## Gabra2, Gamma-aminobutyric acid receptor subunit alpha-2, Rattus norvegicus

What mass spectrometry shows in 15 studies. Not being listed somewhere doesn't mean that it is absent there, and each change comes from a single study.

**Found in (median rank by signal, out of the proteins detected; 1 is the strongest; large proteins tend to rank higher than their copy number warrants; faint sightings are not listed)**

• medial amygdala	no. 1500 of 4500 (1 study)
• hippocampus	no. 1900 of 4800 (5 studies, 930 to 2300)
• cortical neurons	no. 2400 of 4700 (1 study)
• nucleus accumbens	no. 2800 of 5900 (2 studies, 2700 to 2900)
• lateral septum	no. 2300 of 3800 (1 study)
• frontal cortex	no. 3000 of 5800 (2 studies, 2600 to 3400)
• neocortex	no. 2300 of 3300 (1 study)
• medial prefrontal cortex	no. 3000 of 4500 (1 study)
• spinal cord	no. 3600 of 5500 (2 studies, 2900 to 4300)
• neurointermediate lobe of pituitary	no. 4400 of 7800 (1 study)